# Arabidopsis thaliana DNA polymerase II subunit B4 (NF-YB11)

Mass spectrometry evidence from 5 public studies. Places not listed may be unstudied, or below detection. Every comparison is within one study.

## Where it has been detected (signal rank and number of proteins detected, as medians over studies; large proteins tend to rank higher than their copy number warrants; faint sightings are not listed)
* root [no. 3900 of 7300 (2 studies, 3300 to 4500)]
* seedling [no. 4700 of 6800 (1 study)]

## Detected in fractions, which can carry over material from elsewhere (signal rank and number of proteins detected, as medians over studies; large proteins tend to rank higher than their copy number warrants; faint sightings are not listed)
* cell suspension culture, soluble fraction [no. 1200 of 6000 (1 study)]

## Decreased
* Cvi-0 vs Col-0, imbibed seeds, monosomal fraction, in seeds of Arabidopsis thaliana accession Cvi-0 vs seeds of Arabidopsis thaliana accession Col-0: 3.8x (n=3)